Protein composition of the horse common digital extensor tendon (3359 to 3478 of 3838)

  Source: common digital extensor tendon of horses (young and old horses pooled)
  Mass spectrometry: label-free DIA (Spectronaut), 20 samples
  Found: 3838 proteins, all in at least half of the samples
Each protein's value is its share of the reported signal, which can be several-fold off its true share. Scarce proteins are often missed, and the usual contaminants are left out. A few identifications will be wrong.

{"rank": 3359, "gene name": "LUC7L3", "accession": "A0A9L0RZM7", "protein name": "LUC7 like 3 pre-mRNA splicing factor", "abundance (ppm)": 6.7, "found in": "15/20"}
{"rank": 3360, "gene name": "TMED1", "accession": "F6YEA3", "protein name": "Transmembrane emp24 domain-containing protein 1", "abundance (ppm)": 6.7, "found in": "10/20"}
{"rank": 3361, "gene name": "PWP1", "accession": "A0A9L0TD29", "protein name": "PWP1 homolog, endonuclein", "abundance (ppm)": 6.7, "found in": "16/20"}
{"rank": 3362, "gene name": "ITGAM", "accession": "A0A9L0SYT0", "protein name": "Integrin subunit alpha M", "abundance (ppm)": 6.7, "found in": "17/20"}
{"rank": 3363, "gene name": "PIP4P1", "accession": "A0A9L0RJW9", "protein name": "Phosphatidylinositol-4,5-bisphosphate 4-phosphatase", "abundance (ppm)": 6.6, "found in": "19/20"}
{"rank": 3364, "gene name": "IFI35", "accession": "A0A9L0T3W4", "protein name": "Interferon induced protein 35", "abundance (ppm)": 6.6, "found in": "10/20"}
{"rank": 3365, "gene name": "ILKAP", "accession": "A0A3Q2HJ42", "protein name": "protein-serine/threonine phosphatase", "abundance (ppm)": 6.6, "found in": "17/20"}
{"rank": 3366, "gene name": "EFNB1", "accession": "F6RPT6", "protein name": "Ephrin-B1", "abundance (ppm)": 6.6, "found in": "10/20"}
{"rank": 3367, "gene name": "STBD1", "accession": "A0A9L0RI06", "protein name": "Starch binding domain 1", "abundance (ppm)": 6.6, "found in": "10/20"}
{"rank": 3368, "gene name": "TRIM25", "accession": "F6TYY3", "protein name": "Tripartite motif containing 25", "abundance (ppm)": 6.6, "found in": "20/20"}
{"rank": 3369, "gene name": "MON2", "accession": "A0A3Q2LF65", "protein name": "Protein MON2 homolog", "abundance (ppm)": 6.6, "found in": "16/20"}
{"rank": 3370, "gene name": "ABCA8", "accession": "F7D8B7", "protein name": "ATP binding cassette subfamily A member 8", "abundance (ppm)": 6.6, "found in": "20/20"}
{"rank": 3371, "gene name": "ADHFE1", "accession": "F6U0R4", "protein name": "Hydroxyacid-oxoacid transhydrogenase, mitochondrial", "abundance (ppm)": 6.6, "found in": "15/20"}
{"rank": 3372, "gene name": "CSF1", "accession": "F6SXC4", "protein name": "Colony stimulating factor 1", "abundance (ppm)": 6.5, "found in": "16/20"}
{"rank": 3373, "gene name": "ARL6", "accession": "A0A3Q2LHH2", "protein name": "ADP-ribosylation factor-like protein 6", "abundance (ppm)": 6.5, "found in": "13/20"}
{"rank": 3374, "gene name": "SPTB", "accession": "A0A3Q2HTV6", "protein name": "Spectrin beta chain", "abundance (ppm)": 6.5, "found in": "14/20"}
{"rank": 3375, "gene name": "FASN", "accession": "F7DDN1", "protein name": "Fatty acid synthase", "abundance (ppm)": 6.5, "found in": "18/20"}
{"rank": 3376, "gene name": "PDS5B", "accession": "A0A3Q2H9V8", "protein name": "PDS5 cohesin associated factor B", "abundance (ppm)": 6.5, "found in": "15/20"}
{"rank": 3377, "gene name": "A0A9L0RK94", "accession": "A0A9L0RK94", "protein name": "TGFBR3/Endoglin-like N-terminal domain-containing protein", "abundance (ppm)": 6.5, "found in": "17/20"}
{"rank": 3378, "gene name": "EIF4E2", "accession": "A0A9L0RKY6", "protein name": "Eukaryotic translation initiation factor 4E family member 2", "abundance (ppm)": 6.5, "found in": "14/20"}
{"rank": 3379, "gene name": "MCMBP", "accession": "F7D1H0", "protein name": "Mini-chromosome maintenance complex-binding protein", "abundance (ppm)": 6.5, "found in": "12/20"}
{"rank": 3380, "gene name": "TXNDC9", "accession": "F6WN63", "protein name": "Thioredoxin domain-containing protein 9", "abundance (ppm)": 6.5, "found in": "17/20"}
{"rank": 3381, "gene name": "STEAP2", "accession": "A0A9L0RI04", "protein name": "STEAP2 metalloreductase", "abundance (ppm)": 6.5, "found in": "14/20"}
{"rank": 3382, "gene name": "RSL1D1", "accession": "F6QLY4", "protein name": "Ribosomal L1 domain containing 1", "abundance (ppm)": 6.5, "found in": "17/20"}
{"rank": 3383, "gene name": "KIRREL1", "accession": "A0A9L0RK66", "protein name": "Kirre like nephrin family adhesion molecule 1", "abundance (ppm)": 6.5, "found in": "18/20"}
{"rank": 3384, "gene name": "MTMR9", "accession": "A0A5F5PR89", "protein name": "Myotubularin related protein 9", "abundance (ppm)": 6.5, "found in": "19/20"}
{"rank": 3385, "gene name": "NR3C1", "accession": "F6WPN5", "protein name": "Glucocorticoid receptor", "abundance (ppm)": 6.5, "found in": "20/20"}
{"rank": 3386, "gene name": "PRKCA", "accession": "F6W6Q5", "protein name": "Protein kinase C", "abundance (ppm)": 6.5, "found in": "18/20"}
{"rank": 3387, "gene name": "SLC66A3", "accession": "A0A9L0T391", "protein name": "Solute carrier family 66 member 3", "abundance (ppm)": 6.4, "found in": "13/20"}
{"rank": 3388, "gene name": "AGL", "accession": "A8BQB4", "protein name": "Glycogen debranching enzyme", "abundance (ppm)": 6.4, "found in": "15/20"}
{"rank": 3389, "gene name": "IGFBP2", "accession": "A0A3Q2HNV2", "protein name": "Insulin-like growth factor-binding protein 2", "abundance (ppm)": 6.4, "found in": "13/20"}
{"rank": 3390, "gene name": "FHOD1", "accession": "A0A9L0S7N4", "protein name": "Formin homology 2 domain containing 1", "abundance (ppm)": 6.4, "found in": "15/20"}
{"rank": 3391, "gene name": "NRBP1", "accession": "F6TZB2", "protein name": "Nuclear receptor binding protein 1", "abundance (ppm)": 6.4, "found in": "18/20"}
{"rank": 3392, "gene name": "ARHGEF2", "accession": "A0A9L0S165", "protein name": "Rho guanine nucleotide exchange factor 2", "abundance (ppm)": 6.4, "found in": "16/20"}
{"rank": 3393, "gene name": "RTF1", "accession": "A0A9L0TPC4", "protein name": "RTF1 homolog, Paf1/RNA polymerase II complex component", "abundance (ppm)": 6.4, "found in": "12/20"}
{"rank": 3394, "gene name": "GTF2B", "accession": "F6PJP4", "protein name": "Transcription initiation factor IIB", "abundance (ppm)": 6.4, "found in": "13/20"}
{"rank": 3395, "gene name": "ARAP1", "accession": "A0A3Q2HRV6", "protein name": "ArfGAP with RhoGAP domain, ankyrin repeat and PH domain 1", "abundance (ppm)": 6.4, "found in": "14/20"}
{"rank": 3396, "gene name": "MEF2D", "accession": "A0A9L0TDQ4", "protein name": "Myocyte enhancer factor 2D", "abundance (ppm)": 6.4, "found in": "15/20"}
{"rank": 3397, "gene name": "HHIPL2", "accession": "F6TAH8", "protein name": "HHIP like 2", "abundance (ppm)": 6.3, "found in": "17/20"}
{"rank": 3398, "gene name": "RAD50", "accession": "F7AR56", "protein name": "RAD50 double strand break repair protein", "abundance (ppm)": 6.3, "found in": "15/20"}
{"rank": 3399, "gene name": "SCAF4", "accession": "F7CYU2", "protein name": "SR-related CTD associated factor 4", "abundance (ppm)": 6.3, "found in": "20/20"}
{"rank": 3400, "gene name": "EXOC8", "accession": "F6YSE4", "protein name": "Exocyst complex component 8", "abundance (ppm)": 6.3, "found in": "18/20"}
{"rank": 3401, "gene name": "CPM", "accession": "F7DMA1", "protein name": "Carboxypeptidase M", "abundance (ppm)": 6.3, "found in": "16/20"}
{"rank": 3402, "gene name": "CDK6", "accession": "A0A5F5PE88", "protein name": "Cyclin dependent kinase 6", "abundance (ppm)": 6.3, "found in": "12/20"}
{"rank": 3403, "gene name": "CNOT7", "accession": "F7ARZ5", "protein name": "CCR4-NOT transcription complex subunit 7", "abundance (ppm)": 6.3, "found in": "18/20"}
{"rank": 3404, "gene name": "PIP4K2B", "accession": "F7BQA1", "protein name": "Phosphatidylinositol-5-phosphate 4-kinase type 2 beta", "abundance (ppm)": 6.3, "found in": "19/20"}
{"rank": 3405, "gene name": "WDR37", "accession": "A0A3Q2GSX4", "protein name": "WD repeat-containing protein 37", "abundance (ppm)": 6.3, "found in": "11/20"}
{"rank": 3406, "gene name": "NDUFS5", "accession": "A0A9L0T777", "protein name": "NADH dehydrogenase [ubiquinone] iron-sulfur protein 5", "abundance (ppm)": 6.3, "found in": "13/20"}
{"rank": 3407, "gene name": "UBE4A", "accession": "A0A9L0RZB3", "protein name": "Ubiquitin conjugation factor E4", "abundance (ppm)": 6.3, "found in": "10/20"}
{"rank": 3408, "gene name": "NUP153", "accession": "A0A5F5PZ34", "protein name": "Nucleoporin 153", "abundance (ppm)": 6.3, "found in": "12/20"}
{"rank": 3409, "gene name": "MAVS", "accession": "A0A3Q2ICL5", "protein name": "Mitochondrial antiviral signaling protein", "abundance (ppm)": 6.3, "found in": "13/20"}
{"rank": 3410, "gene name": "LPCAT1", "accession": "F6XU44", "protein name": "Lysophosphatidylcholine acyltransferase 1", "abundance (ppm)": 6.2, "found in": "16/20"}
{"rank": 3411, "gene name": "APP", "accession": "A0A3Q2IKB0", "protein name": "Amyloid-beta A4 protein", "abundance (ppm)": 6.2, "found in": "14/20"}
{"rank": 3412, "gene name": "PLRG1", "accession": "A0A3Q2I9L3", "protein name": "Pleiotropic regulator 1", "abundance (ppm)": 6.2, "found in": "19/20"}
{"rank": 3413, "gene name": "PCK2", "accession": "A0A9L0R2R6", "protein name": "phosphoenolpyruvate carboxykinase (GTP)", "abundance (ppm)": 6.2, "found in": "16/20"}
{"rank": 3414, "gene name": "ACAD10", "accession": "A0A3Q2I7J0", "protein name": "Acyl-CoA dehydrogenase family member 10", "abundance (ppm)": 6.2, "found in": "15/20"}
{"rank": 3415, "gene name": "TXNRD2", "accession": "A0A3Q2LIE5", "protein name": "thioredoxin-disulfide reductase", "abundance (ppm)": 6.2, "found in": "14/20"}
{"rank": 3416, "gene name": "NELFB", "accession": "A0A3Q2HFS7", "protein name": "Negative elongation factor complex member B", "abundance (ppm)": 6.2, "found in": "16/20"}
{"rank": 3417, "gene name": "GLTP", "accession": "A0A3Q2GX36", "protein name": "Glycolipid transfer protein", "abundance (ppm)": 6.2, "found in": "13/20"}
{"rank": 3418, "gene name": "CLSTN1", "accession": "F7CPZ3", "protein name": "Calsyntenin 1", "abundance (ppm)": 6.2, "found in": "14/20"}
{"rank": 3419, "gene name": "MKRN2", "accession": "A0A9L0RST2", "protein name": "E3 ubiquitin-protein ligase makorin-2", "abundance (ppm)": 6.2, "found in": "14/20"}
{"rank": 3420, "gene name": "RIGI", "accession": "A0A9L0TQS8", "protein name": "RNA helicase", "abundance (ppm)": 6.2, "found in": "12/20"}
{"rank": 3421, "gene name": "COQ3", "accession": "F6Z4C3", "protein name": "Ubiquinone biosynthesis O-methyltransferase, mitochondrial", "abundance (ppm)": 6.1, "found in": "10/20"}
{"rank": 3422, "gene name": "BNIP3L", "accession": "F6ZEA9", "protein name": "BCL2 interacting protein 3 like", "abundance (ppm)": 6.1, "found in": "13/20"}
{"rank": 3423, "gene name": "FKBP15", "accession": "F6PHS4", "protein name": "peptidylprolyl isomerase", "abundance (ppm)": 6.1, "found in": "20/20"}
{"rank": 3424, "gene name": "CPSF1", "accession": "F6U1U0", "protein name": "Cleavage and polyadenylation specific factor 1", "abundance (ppm)": 6.1, "found in": "14/20"}
{"rank": 3425, "gene name": "YY1", "accession": "F7AC13", "protein name": "YY1 transcription factor", "abundance (ppm)": 6.1, "found in": "11/20"}
{"rank": 3426, "gene name": "BCAR1", "accession": "A0A5F5PYV2", "protein name": "BCAR1 scaffold protein, Cas family member", "abundance (ppm)": 6.1, "found in": "12/20"}
{"rank": 3427, "gene name": "RABEP1", "accession": "A0A9L0TQ99", "protein name": "Rabaptin, RAB GTPase binding effector protein 1", "abundance (ppm)": 6.1, "found in": "14/20"}
{"rank": 3428, "gene name": "CCZ1", "accession": "F7AJ87", "protein name": "Vacuolar fusion protein CCZ1 homolog", "abundance (ppm)": 6.1, "found in": "10/20"}
{"rank": 3429, "gene name": "ARSD", "accession": "A0A3Q2KTU9", "protein name": "Arylsulfatase D", "abundance (ppm)": 6.1, "found in": "11/20"}
{"rank": 3430, "gene name": "CCDC183", "accession": "A0A9L0T886", "protein name": "Coiled-coil domain containing 183", "abundance (ppm)": 6.1, "found in": "14/20"}
{"rank": 3431, "gene name": "GALE", "accession": "F6SUZ2", "protein name": "UDP-glucose 4-epimerase", "abundance (ppm)": 6, "found in": "17/20"}
{"rank": 3432, "gene name": "SPPL2A", "accession": "A0A9L0R2I1", "protein name": "Signal peptide peptidase like 2A", "abundance (ppm)": 6, "found in": "18/20"}
{"rank": 3433, "gene name": "COMMD8", "accession": "A0A9L0RAC3", "protein name": "COMM domain containing 8", "abundance (ppm)": 6, "found in": "11/20"}
{"rank": 3434, "gene name": "FEN1", "accession": "F6RSE3", "protein name": "Flap endonuclease 1", "abundance (ppm)": 6, "found in": "10/20"}
{"rank": 3435, "gene name": "IRF2BPL", "accession": "F6Z2Q6", "protein name": "Interferon regulatory factor 2 binding protein like", "abundance (ppm)": 6, "found in": "14/20"}
{"rank": 3436, "gene name": "SART1", "accession": "A0A9L0TCH5", "protein name": "Spliceosome associated factor 1, recruiter of U4/U6.U5 tri-snRNP", "abundance (ppm)": 6, "found in": "14/20"}
{"rank": 3437, "gene name": "SLC35A1", "accession": "F7CRX2", "protein name": "Solute carrier family 35 member A1", "abundance (ppm)": 6, "found in": "11/20"}
{"rank": 3438, "gene name": "FRMD8", "accession": "A0A9L0RCR6", "protein name": "FERM domain-containing protein 8", "abundance (ppm)": 6, "found in": "12/20"}
{"rank": 3439, "gene name": "LRPPRC", "accession": "F6YN63", "protein name": "Leucine rich pentatricopeptide repeat containing", "abundance (ppm)": 6, "found in": "14/20"}
{"rank": 3440, "gene name": "LOC100050797", "accession": "A0A5F5PP62", "protein name": "Interferon-induced transmembrane protein 1-like", "abundance (ppm)": 6, "found in": "13/20"}
{"rank": 3441, "gene name": "CGGBP1", "accession": "F6RZ10", "protein name": "CGG triplet repeat binding protein 1", "abundance (ppm)": 5.9, "found in": "12/20"}
{"rank": 3442, "gene name": "POLDIP3", "accession": "A0A9L0TU13", "protein name": "DNA polymerase delta interacting protein 3", "abundance (ppm)": 5.9, "found in": "15/20"}
{"rank": 3443, "gene name": "SEC16A", "accession": "F7E1L2", "protein name": "Protein transport protein sec16", "abundance (ppm)": 5.9, "found in": "17/20"}
{"rank": 3444, "gene name": "MT-ND2", "accession": "P48653", "protein name": "NADH-ubiquinone oxidoreductase chain 2", "abundance (ppm)": 5.9, "found in": "14/20"}
{"rank": 3445, "gene name": "NPL", "accession": "A0A3Q2HF67", "protein name": "N-acetylneuraminate lyase", "abundance (ppm)": 5.9, "found in": "19/20"}
{"rank": 3446, "gene name": "TACC1", "accession": "F7DMN7", "protein name": "Transforming acidic coiled-coil containing protein 1", "abundance (ppm)": 5.9, "found in": "12/20"}
{"rank": 3447, "gene name": "TAP1", "accession": "F6TVN9", "protein name": "ABC-type antigen peptide transporter", "abundance (ppm)": 5.9, "found in": "12/20"}
{"rank": 3448, "gene name": "FGFR1", "accession": "A0A5F5PNY6", "protein name": "Fibroblast growth factor receptor", "abundance (ppm)": 5.9, "found in": "13/20"}
{"rank": 3449, "gene name": "GALNT15", "accession": "A0A3Q2HH16", "protein name": "Polypeptide N-acetylgalactosaminyltransferase", "abundance (ppm)": 5.9, "found in": "13/20"}
{"rank": 3450, "gene name": "HMGN1", "accession": "A0A9L0S4V0", "protein name": "High mobility group nucleosome binding domain 1", "abundance (ppm)": 5.9, "found in": "17/20"}
{"rank": 3451, "gene name": "ADAM15", "accession": "A0A5F5PT72", "protein name": "ADAM metallopeptidase domain 15", "abundance (ppm)": 5.9, "found in": "15/20"}
{"rank": 3452, "gene name": "AP1S1", "accession": "F7BWU2", "protein name": "Adaptor related protein complex 1 subunit sigma 1", "abundance (ppm)": 5.9, "found in": "12/20"}
{"rank": 3453, "gene name": "ECHDC3", "accession": "A0A5F5PHP4", "protein name": "Enoyl-CoA hydratase domain-containing protein 3, mitochondrial", "abundance (ppm)": 5.8, "found in": "13/20"}
{"rank": 3454, "gene name": "GCN1", "accession": "A0A3Q2I112", "protein name": "GCN1 activator of EIF2AK4", "abundance (ppm)": 5.8, "found in": "19/20"}
{"rank": 3455, "gene name": "OGFR", "accession": "A0A9L0R2K2", "protein name": "Opioid growth factor receptor", "abundance (ppm)": 5.8, "found in": "14/20"}
{"rank": 3456, "gene name": "SPTA1", "accession": "F6ZK25", "protein name": "Spectrin alpha, erythrocytic 1", "abundance (ppm)": 5.8, "found in": "16/20"}
{"rank": 3457, "gene name": "NIPSNAP1", "accession": "A0A3Q2H329", "protein name": "Nipsnap homolog 1", "abundance (ppm)": 5.8, "found in": "17/20"}
{"rank": 3458, "gene name": "FBP1", "accession": "A0A3Q2H071", "protein name": "Fructose-1,6-bisphosphatase 1", "abundance (ppm)": 5.8, "found in": "10/20"}
{"rank": 3459, "gene name": "PYCR1", "accession": "A0A3Q2HE24", "protein name": "Pyrroline-5-carboxylate reductase", "abundance (ppm)": 5.8, "found in": "12/20"}
{"rank": 3460, "gene name": "TNPO3", "accession": "A0A9L0RI60", "protein name": "Transportin 3", "abundance (ppm)": 5.8, "found in": "14/20"}
{"rank": 3461, "gene name": "NFATC2IP", "accession": "A0A5F5PIZ1", "protein name": "NFATC2-interacting protein", "abundance (ppm)": 5.8, "found in": "14/20"}
{"rank": 3462, "gene name": "GRWD1", "accession": "F7CC43", "protein name": "Glutamate rich WD repeat containing 1", "abundance (ppm)": 5.7, "found in": "12/20"}
{"rank": 3463, "gene name": "CCDC90B", "accession": "A0A5F5PRJ0", "protein name": "Coiled-coil domain containing 90B", "abundance (ppm)": 5.7, "found in": "11/20"}
{"rank": 3464, "gene name": "AQP3", "accession": "F6TFP8", "protein name": "Aquaporin-3", "abundance (ppm)": 5.7, "found in": "16/20"}
{"rank": 3465, "gene name": "UBAP2L", "accession": "F6V7P0", "protein name": "Ubiquitin associated protein 2 like", "abundance (ppm)": 5.7, "found in": "19/20"}
{"rank": 3466, "gene name": "CAMSAP2", "accession": "A0A3Q2HJE3", "protein name": "Calmodulin regulated spectrin associated protein family member 2", "abundance (ppm)": 5.7, "found in": "17/20"}
{"rank": 3467, "gene name": "LUC7L", "accession": "F6T2F7", "protein name": "LUC7 like", "abundance (ppm)": 5.7, "found in": "14/20"}
{"rank": 3468, "gene name": "ERGIC3", "accession": "A0A3Q2I892", "protein name": "Endoplasmic reticulum-Golgi intermediate compartment protein", "abundance (ppm)": 5.7, "found in": "14/20"}
{"rank": 3469, "gene name": "EIF2B1", "accession": "F6R6B2", "protein name": "Translation initiation factor eIF-2B subunit alpha", "abundance (ppm)": 5.6, "found in": "15/20"}
{"rank": 3470, "gene name": "S100A2", "accession": "A0A9L0S1U5", "protein name": "S100 calcium binding protein A2", "abundance (ppm)": 5.6, "found in": "10/20"}
{"rank": 3471, "gene name": "PPP1R3D", "accession": "F6QWR4", "protein name": "Protein phosphatase 1 regulatory subunit", "abundance (ppm)": 5.6, "found in": "17/20"}
{"rank": 3472, "gene name": "TNFSF12", "accession": "A0A3Q2HDL6", "protein name": "TNF superfamily member 12", "abundance (ppm)": 5.6, "found in": "14/20"}
{"rank": 3473, "gene name": "UBE3A", "accession": "A0A9L0TDY6", "protein name": "Ubiquitin-protein ligase E3A", "abundance (ppm)": 5.6, "found in": "13/20"}
{"rank": 3474, "gene name": "SNW1", "accession": "F7ACV1", "protein name": "SNW domain-containing protein 1", "abundance (ppm)": 5.6, "found in": "18/20"}
{"rank": 3475, "gene name": "SMCHD1", "accession": "A0A3Q2H025", "protein name": "Structural maintenance of chromosomes flexible hinge domain containing 1", "abundance (ppm)": 5.6, "found in": "11/20"}
{"rank": 3476, "gene name": "AAMP", "accession": "F7BZX0", "protein name": "Angio associated migratory cell protein", "abundance (ppm)": 5.5, "found in": "13/20"}
{"rank": 3477, "gene name": "ECPAS", "accession": "A0A3Q2I8J5", "protein name": "Ecm29 proteasome adaptor and scaffold", "abundance (ppm)": 5.5, "found in": "15/20"}
{"rank": 3478, "gene name": "GNG5", "accession": "A0A9L0SLU1", "protein name": "Guanine nucleotide-binding protein subunit gamma", "abundance (ppm)": 5.5, "found in": "14/20"}